RAS related 2 (RRAS2) in Chlorocebus sabaeus [A0A0D9QXE4]

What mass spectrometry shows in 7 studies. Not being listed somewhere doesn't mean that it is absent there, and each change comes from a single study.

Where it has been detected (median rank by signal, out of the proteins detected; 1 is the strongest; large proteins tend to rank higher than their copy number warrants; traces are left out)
- Vero E6 cells (Chlorocebus sabaeus with Severe acute respiratory syndrome coronavirus 2) [#570 of 2900 (6 studies, 400 to 2300)]
- Vero E6 cells [#1400 of 5100 (2 studies, 350 to 2400)]
- COS-7 cells [#1800 of 7900 (1 study)]